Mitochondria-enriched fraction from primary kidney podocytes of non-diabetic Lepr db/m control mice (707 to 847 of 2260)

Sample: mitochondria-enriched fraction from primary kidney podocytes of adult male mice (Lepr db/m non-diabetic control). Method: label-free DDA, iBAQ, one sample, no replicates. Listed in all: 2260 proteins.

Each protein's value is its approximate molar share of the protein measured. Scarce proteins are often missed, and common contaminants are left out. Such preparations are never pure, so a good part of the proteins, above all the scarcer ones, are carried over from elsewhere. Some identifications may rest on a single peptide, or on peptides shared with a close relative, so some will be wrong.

rank,gene,accession,protein,amount (ppm),annotated_in
707,Rpl30,P62889,Large ribosomal subunit protein eL30,66,cytoplasm
708,Ndufaf3,Q9JKL4,NADH dehydrogenase [ubiquinone] 1 alpha subcomplex assembly factor 3,66,nucleus and mitochondrion
709,Cd151,O35566,CD151 antigen,65,cell membrane
710,Rpl19,P84099,Large ribosomal subunit protein eL19,65,cytoplasm
711,Rpl12,P35979,Large ribosomal subunit protein uL11,65,cytoplasm
712,Tkt,P40142,Transketolase,65,
713,Rhot1,Q8BG51,Mitochondrial Rho GTPase 1,64,mitochondrion
714,Atp6v1d,P57746,V-type proton ATPase subunit D,64,membrane and cytoplasmic vesicle
715,Prdx6,O08709,Peroxiredoxin-6,64,cytoplasm and lysosome
716,Rpl18,P35980,Large ribosomal subunit protein eL18,64,cytoplasm and cytosol
717,Ebp,P70245,"3-beta-hydroxysteroid-Delta(8),Delta(7)-isomerase",64,endoplasmic reticulum and nucleus
718,Tmed10,Q9D1D4,Transmembrane emp24 domain-containing protein 10,64,endoplasmic reticulum and Golgi
719,Vapb,Q9QY76,Vesicle-associated membrane protein-associated protein B,64,endoplasmic reticulum
720,Mthfd1,Q922D8,"C-1-tetrahydrofolate synthase, cytoplasmic",63,cytoplasm
721,Mcur1,Q9CXD6,Mitochondrial calcium uniporter regulator 1,63,mitochondrion
722,Mrps17,Q9CQE3,Small ribosomal subunit protein uS17m,63,mitochondrion
723,Glod4,Q9CPV4,Glyoxalase domain-containing protein 4,63,mitochondrion
724,Rpl28,P41105,Large ribosomal subunit protein eL28,63,cytoplasm
725,Naga,Q9QWR8,Alpha-N-acetylgalactosaminidase,63,lysosome
726,Rpl13,P47963,Large ribosomal subunit protein eL13,62,cytoplasm
727,Rps5,P97461,Small ribosomal subunit protein uS7,62,cytoplasm and nucleus
728,Coro2b,Q8BH44,Coronin-2B,62,cytoplasm and cytoskeleton
729,Acot6,Q32Q92,Acyl-coenzyme A thioesterase 6,62,peroxisome
730,Rpl15,Q9CZM2,Large ribosomal subunit protein eL15,61,cytoplasm
731,Rhot2,Q8JZN7,Mitochondrial Rho GTPase 2,61,mitochondrion
732,Atp6v1h,Q8BVE3,V-type proton ATPase subunit H,61,cytoplasmic vesicle and clathrin-coated vesicle membrane
733,Slc25a26,Q5U680,Mitochondrial S-adenosylmethionine carrier protein,61,mitochondrion
734,Opa3,Q505D7,Optic atrophy 3 protein homolog,61,mitochondrion
735,Hsp90aa1,P07901,Heat shock protein HSP 90-alpha,61,nucleus and cytoplasm
736,Tns1,E9Q0S6,Tensin-1,60,cell surface and cell junction
737,Rpl26,P61255,Large ribosomal subunit protein uL24,60,cytoplasm
738,Tha1,71776,threonine aldolase 1,60,
739,Lamc1,P02468,Laminin subunit gamma-1,60,secreted and extracellular space
740,Umod,Q91X17,Uromodulin,60,secreted and apical cell membrane
741,Ssr4,Q62186,Translocon-associated protein subunit delta,60,endoplasmic reticulum
742,Atp2a2,O55143,Sarcoplasmic/endoplasmic reticulum calcium ATPase 2,60,endoplasmic reticulum and sarcoplasmic reticulum membrane
743,52398,52398,septin 11,59,
744,Hsd17b11,Q9EQ06,Estradiol 17-beta-dehydrogenase 11,59,endoplasmic reticulum and lipid droplet
745,Mrps21,P58059,Small ribosomal subunit protein bS21m,59,mitochondrion
746,Erp29,P57759,Endoplasmic reticulum resident protein 29,59,endoplasmic reticulum and melanosome
747,Bcam,Q9R069,Basal cell adhesion molecule,59,cell membrane
748,Tmem11,Q8BK08,"Transmembrane protein 11, mitochondrial",59,mitochondrion
749,Rpl6,P47911,Large ribosomal subunit protein eL6,59,cytoplasm and cytosol
750,Tomm20,Q9DCC8,Mitochondrial import receptor subunit TOM20 homolog,58,mitochondrion
751,Acss3,Q14DH7,"Acyl-CoA synthetase short-chain family member 3, mitochondrial",58,mitochondrion
752,Txnrd2,Q9JLT4,"Thioredoxin reductase 2, mitochondrial",58,mitochondrion
753,ND2,17717,NADH dehydrogenase subunit 2,58,
754,Rtn4,Q99P72,Reticulon-4,57,endoplasmic reticulum and cell membrane
755,Tmem126a,Q9D8Y1,Transmembrane protein 126A,57,mitochondrion
756,Sacm1l,Q9EP69,Phosphatidylinositol-3-phosphatase SAC1,57,endoplasmic reticulum and Golgi
757,Comtd1,Q8BIG7,Catechol O-methyltransferase domain-containing protein 1,57,membrane
758,Acot3,Q9QYR7,Acyl-coenzyme A thioesterase 3,57,peroxisome
759,Clcnka,Q9WUB7,Chloride channel protein ClC-Ka,57,basolateral cell membrane
760,Dstn,Q9R0P5,Destrin,57,
761,Lasp1,Q61792,LIM and SH3 domain protein 1,56,cytoplasm and cell cortex
762,Rps27l,Q6ZWY3,Small ribosomal subunit protein eS27-like,56,
763,Ptrh2,Q8R2Y8,"Peptidyl-tRNA hydrolase 2, mitochondrial",56,mitochondrion
764,Rps17,P63276,Small ribosomal subunit protein eS17,56,cytoplasm and nucleus
765,Pacsin2,Q9WVE8,Protein kinase C and casein kinase substrate in neurons protein 2,56,cytoplasm and cytoskeleton
766,Calu,O35887,Calumenin,56,endoplasmic reticulum and Golgi
767,Car4,12351,carbonic anhydrase 4,56,
768,Hspa1a,Q61696,Heat shock 70 kDa protein 1A,56,cytoplasm and nucleus
769,Ccdc58,381045,coiled-coil domain containing 58,56,
770,Wdr1,O88342,WD repeat-containing protein 1,55,cytoplasm and cytoskeleton
771,Ctsh,P49935,Pro-cathepsin H,55,lysosome
772,Rps11,P62281,Small ribosomal subunit protein uS17,55,cytoplasm and nucleus
773,Lamp1,P11438,Lysosome-associated membrane glycoprotein 1,55,lysosome and endosome membrane
774,Grpel1,Q99LP6,"GrpE protein homolog 1, mitochondrial",55,mitochondrion
775,Ddt,O35215,D-dopachrome decarboxylase,55,cytoplasm
776,Rps24,P62849,Small ribosomal subunit protein eS24,55,cytoplasm and nucleus
777,Abcb8,Q9CXJ4,Mitochondrial potassium channel ATP-binding subunit,54,mitochondrion
778,Acsf3,Q3URE1,"Malonate--CoA ligase ACSF3, mitochondrial",54,mitochondrion
779,Vamp3,P63024,Vesicle-associated membrane protein 3,54,early endosome membrane and recycling endosome membrane
780,Agps,Q8C0I1,"Alkyldihydroxyacetonephosphate synthase, peroxisomal",54,peroxisome
781,Eef2,P58252,Elongation factor 2,54,cytoplasm and nucleus
782,Rab18,P35293,Ras-related protein Rab-18,54,endoplasmic reticulum and Golgi
783,Dhrs1,Q99L04,Dehydrogenase/reductase SDR family member 1,54,endoplasmic reticulum
784,Mpv17,P19258,Mitochondrial inner membrane protein Mpv17,54,mitochondrion
785,Adhfe1,Q8R0N6,"Hydroxyacid-oxoacid transhydrogenase, mitochondrial",53,mitochondrion
786,Acad11,Q80XL6,Acyl-CoA dehydrogenase family member 11,53,peroxisome and mitochondrion
787,Lima1,Q9ERG0,LIM domain and actin-binding protein 1,53,cytoplasm and cell junction
788,Ppp1ca,P62137,Serine/threonine-protein phosphatase PP1-alpha catalytic subunit,53,cytoplasm and nucleus
789,Arf6,P62331,ADP-ribosylation factor 6,53,cytoplasm and cytosol
790,Dap3,Q9ER88,Small ribosomal subunit protein mS29,53,mitochondrion
791,Parva,Q9EPC1,Alpha-parvin,53,cell junction and focal adhesion
792,Ywhaq,P68254,14-3-3 protein theta,53,cytoplasm
793,Rpl24,Q8BP67,Large ribosomal subunit protein eL24,53,cytoplasm
794,Pls3,Q99K51,Plastin-3,53,cytoplasm
795,Cd81,P35762,CD81 antigen,53,cell membrane and basolateral cell membrane
796,Mrps6,P58064,Small ribosomal subunit protein bS6m,53,mitochondrion
797,Slc2a1,P17809,"Solute carrier family 2, facilitated glucose transporter member 1",52,cell membrane and photoreceptor inner segment
798,Hyou1,Q9JKR6,Hypoxia up-regulated protein 1,52,endoplasmic reticulum
799,Mrpl12,Q9DB15,Large ribosomal subunit protein bL12m,52,mitochondrion
800,Pck2,Q8BH04,"Phosphoenolpyruvate carboxykinase [GTP], mitochondrial",52,mitochondrion
801,Rps26,P62855,Small ribosomal subunit protein eS26,52,cytoplasm and cytosol
802,Slc25a45,Q8CFJ7,Solute carrier family 25 member 45,52,mitochondrion
803,Pnpt1,Q8K1R3,"Polyribonucleotide nucleotidyltransferase 1, mitochondrial",52,cytoplasm and mitochondrion
804,Coq10b,Q3THF9,"Coenzyme Q-binding protein COQ10 homolog B, mitochondrial",51,mitochondrion
805,Cttn,Q60598,Src substrate cortactin,51,cytoplasm and cytoskeleton
806,Reep5,Q60870,Receptor expression-enhancing protein 5,51,endoplasmic reticulum and sarcoplasmic reticulum membrane
807,Oxnad1,Q8VE38,Oxidoreductase NAD-binding domain-containing protein 1,51,
808,Pam16,Q9CQV1,Mitochondrial import inner membrane translocase subunit TIM16,51,mitochondrion
809,Kirrel,170643,kin of IRRE like (Drosophila),51,
810,Pycr2,Q922Q4,Pyrroline-5-carboxylate reductase 2,51,cytoplasm and mitochondrion
811,Slc9a3r2,65962,"solute carrier family 9 (sodium/hydrogen exchanger), member 3 regulator 2",51,
812,Pdk4,O70571,"[Pyruvate dehydrogenase (acetyl-transferring)] kinase isozyme 4, mitochondrial",50,mitochondrion
813,Bola3,Q8CEI1,BolA-like protein 3,50,mitochondrion
814,Tmed2,Q9R0Q3,Transmembrane emp24 domain-containing protein 2,50,cytoplasmic vesicle membrane and cytoplasmic vesicle
815,Hnrnpa3,Q8BG05,Heterogeneous nuclear ribonucleoprotein A3,49,nucleus
816,Plpbp,Q9Z2Y8,Pyridoxal phosphate homeostasis protein,49,
817,Aass,Q99K67,"Alpha-aminoadipic semialdehyde synthase, mitochondrial",49,mitochondrion
818,Rdh14,Q9ERI6,Retinol dehydrogenase 14,49,
819,Nipsnap3b,Q9CQE1,Protein NipSnap homolog 3B,49,cytoplasm and cytosol
820,Hmgn2,P09602,Non-histone chromosomal protein HMG-17,49,nucleus and cytoplasm
821,Ywhag,P61982,14-3-3 protein gamma,49,cytoplasm and cytosol
822,Etfrf1,Q91V16,Electron transfer flavoprotein regulatory factor 1,48,mitochondrion
823,Mrps26,Q80ZS3,Small ribosomal subunit protein mS26,48,mitochondrion
824,Gdi2,Q61598,Rab GDP dissociation inhibitor beta,48,cytoplasm and membrane
825,Mlycd,Q99J39,"Malonyl-CoA decarboxylase, mitochondrial",48,cytoplasm and mitochondrion
826,Acad10,Q8K370,Acyl-CoA dehydrogenase family member 10,48,
827,Flot1,O08917,Flotillin-1,47,cell membrane and endosome
828,Ntf3,P20181,Neurotrophin-3,47,secreted
829,Ctnnb1,Q02248,Catenin beta-1,47,cytoplasm and nucleus
830,CYTB,17711,cytochrome b,47,
831,Rps28,P62858,Small ribosomal subunit protein eS28,47,cytoplasm and cytosol
832,Nid1,P10493,Nidogen-1,47,secreted and extracellular space
833,Csrp1,P97315,Cysteine and glycine-rich protein 1,46,nucleus
834,Car5b,56078,"carbonic anhydrase 5b, mitochondrial",46,
835,Iqgap1,Q9JKF1,Ras GTPase-activating-like protein IQGAP1,46,cell membrane and nucleus
836,Rps18,P62270,Small ribosomal subunit protein uS13,46,cytoplasm
837,Atp1a4,Q9WV27,Sodium/potassium-transporting ATPase subunit alpha-4,46,cell membrane
838,Mrpl52,Q9D0Y8,Large ribosomal subunit protein mL52,46,mitochondrion
839,Mrps22,Q9CXW2,Small ribosomal subunit protein mS22,46,mitochondrion
840,Gfm1,Q8K0D5,"Elongation factor G, mitochondrial",46,mitochondrion
841,Vcp,Q01853,Transitional endoplasmic reticulum ATPase,46,cytoplasm and cytosol
842,Tmed9,Q99KF1,Transmembrane emp24 domain-containing protein 9,45,endoplasmic reticulum and Golgi
843,Fermt2,Q8CIB5,Fermitin family homolog 2,45,cytoplasm and cell cortex
844,Prdx4,O08807,Peroxiredoxin-4,45,cytoplasm and endoplasmic reticulum
845,Cops2,P61202,COP9 signalosome complex subunit 2,45,cytoplasm and nucleus
846,Mrps35,Q8BJZ4,Small ribosomal subunit protein mS35,45,mitochondrion
847,Arpc5l,Q9D898,Actin-related protein 2/3 complex subunit 5-like protein,45,cytoplasm and cytoskeleton